**PFDN2 (Prefoldin subunit 2) in Sus scrofa [F1S192]**

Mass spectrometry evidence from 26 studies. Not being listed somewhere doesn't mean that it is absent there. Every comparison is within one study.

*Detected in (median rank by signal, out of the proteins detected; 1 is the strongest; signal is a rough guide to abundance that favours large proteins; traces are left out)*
* skeletal muscle — rank 120 of 780 (1 study)
* pancreatic ductal organoids — rank 590 of 8300 (1 study)
* fermented sausage (Sus scrofa with Lactococcus lactis) — rank 320 of 1900 (1 study)
* longissimus dorsi muscle — rank 790 of 5100 (1 study)
* left ventricle — rank 900 of 5000 (1 study)
* heart left ventricle — rank 680 of 2400 (2 studies, 590 to 770)
* right ventricle — rank 1000 of 5000 (1 study)
* pancreas — rank 1200 of 6500 (2 studies, 1100 to 1200)
* lung — rank 800 of 2800 (2 studies, 620 to 990)
* right atrium — rank 1100 of 5200 (1 study)
* left atrium — rank 1100 of 5200 (1 study)
* skeletal muscle — rank 950 of 3000 (1 study)
* liver — rank 1300 of 5600 (1 study)
* endometrium — rank 1300 of 5100 (1 study)
* peripheral blood mononuclear cells — rank 940 of 2800 (1 study)
* airway leukocytes — rank 1100 of 2400 (1 study)
* anterior pituitary cells — rank 1900 of 6400 (1 study)
* granulosa cells — rank 1400 of 3700 (2 studies, 840 to 2100)
* IPEC-J2 cells (Sus scrofa with Salmonella enterica) — rank 1100 of 2100 (1 study)
* sperm — rank 1000 of 1800 (1 study)
* IPEC-J2 cells — rank 1100 of 2000 (1 study)
* cerebral cortex — rank 1700 of 4600 (1 study)
* lung — rank 1700 of 4200 (2 studies, 1200 to 2200)
* heart — rank 1300 of 2400 (1 study)
* lung lower lobe — rank 1700 of 3200 (1 study)
* caudate nucleus — rank 2100 of 5100 (1 study)
* lung upper lobe — rank 1600 of 2900 (1 study)
* duodenum — rank 2200 of 3500 (1 study)
* jejunum — rank 2300 of 3500 (1 study)
* cecum — rank 2500 of 3500 (1 study)